Title: Small molecules in serum of children with biopsy-proven fatty liver disease (reversed-phase negative mode)

Serum drawn near the time of liver biopsy from children and adolescents with biopsy-confirmed non-alcoholic (metabolic dysfunction-associated) fatty liver disease was deproteinised with acetonitrile and analysed by untargeted high-resolution mass spectrometry. This run used C18 reversed-phase chromatography with negative ionisation, which favours acidic compounds such as free fatty acids, organic acids and bile acids. All patients belong to one disease group, so the list shows serum composition rather than disease-related change.

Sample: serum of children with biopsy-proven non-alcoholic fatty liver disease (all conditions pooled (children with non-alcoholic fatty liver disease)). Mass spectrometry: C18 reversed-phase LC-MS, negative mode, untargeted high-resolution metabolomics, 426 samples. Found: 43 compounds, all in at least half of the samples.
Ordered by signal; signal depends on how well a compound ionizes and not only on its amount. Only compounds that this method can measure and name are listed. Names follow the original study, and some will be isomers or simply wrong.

{"metabolite": "Uric acid", "detected_in": "426/426"}
{"metabolite": "Palmitoleic acid", "detected_in": "424/426"}
{"metabolite": "Myristic acid", "detected_in": "426/426"}
{"metabolite": "Docosahexaenoic acid", "detected_in": "424/426"}
{"metabolite": "Glutamine", "detected_in": "426/426"}
{"metabolite": "Phenylalanine", "detected_in": "426/426"}
{"metabolite": "Lauric acid", "detected_in": "425/426"}
{"metabolite": "Histidine", "detected_in": "426/426"}
{"metabolite": "Tyrosine", "detected_in": "426/426"}
{"metabolite": "2-Oxobutanoic acid", "detected_in": "426/426"}
{"metabolite": "Proline", "detected_in": "426/426"}
{"metabolite": "Uridine", "detected_in": "426/426"}
{"metabolite": "Nonanoic acid", "detected_in": "425/426"}
{"metabolite": "Glyceric acid", "detected_in": "424/426"}
{"metabolite": "Gluconic acid", "detected_in": "426/426"}
{"metabolite": "Hippuric acid", "detected_in": "378/426"}
{"metabolite": "2-Oxoglutaric acid", "detected_in": "422/426"}
{"metabolite": "Serine", "detected_in": "426/426"}
{"metabolite": "Aspartic acid", "detected_in": "426/426"}
{"metabolite": "Xanthine", "detected_in": "424/426"}
{"metabolite": "Ureidopropionic acid", "detected_in": "422/426"}
{"metabolite": "Methionine", "detected_in": "426/426"}
{"metabolite": "Cinnamic acid", "detected_in": "426/426"}
{"metabolite": "Citramalic acid", "detected_in": "426/426"}
{"metabolite": "Citrulline", "detected_in": "426/426"}
{"metabolite": "Indoleacetic acid", "detected_in": "424/426"}
{"metabolite": "Cystine", "detected_in": "426/426"}
{"metabolite": "Phenylacetic acid", "detected_in": "424/426"}
{"metabolite": "3-(2-Hydroxyphenyl)propanoic acid", "detected_in": "426/426"}
{"metabolite": "N-Acetylneuraminic acid", "detected_in": "425/426"}
{"metabolite": "Pantothenic acid", "detected_in": "423/426"}
{"metabolite": "Heptanoic acid", "detected_in": "426/426"}
{"metabolite": "Aminoadipic acid", "detected_in": "422/426"}
{"metabolite": "5-Hydroxytryptophan", "detected_in": "414/426"}
{"metabolite": "trans-Aconitic acid", "detected_in": "401/426"}
{"metabolite": "Acetylglycine", "detected_in": "424/426"}
{"metabolite": "Arachidic acid", "detected_in": "425/426"}
{"metabolite": "Histamine", "detected_in": "342/426"}
{"metabolite": "Glycocholic acid", "detected_in": "231/426"}
{"metabolite": "Mevalonic acid", "detected_in": "426/426"}
{"metabolite": "N-Acetylaspartic acid", "detected_in": "425/426"}
{"metabolite": "N-Acetylglutamic acid", "detected_in": "424/426"}
{"metabolite": "N-Acetylasparagine", "detected_in": "424/426"}

Uric acid, the end product of purine breakdown and a major serum anion, heads the list, followed by free fatty acids such as palmitoleic, myristic, docosahexaenoic and lauric acid. Amino acids, tricarboxylic acid cycle intermediates like 2-oxoglutaric and aconitic acid, and gut- or diet-derived compounds such as hippuric and indoleacetic acid are also detected. Identifications are based on accurate mass and retention, so positional isomers of fatty acids may not be resolved.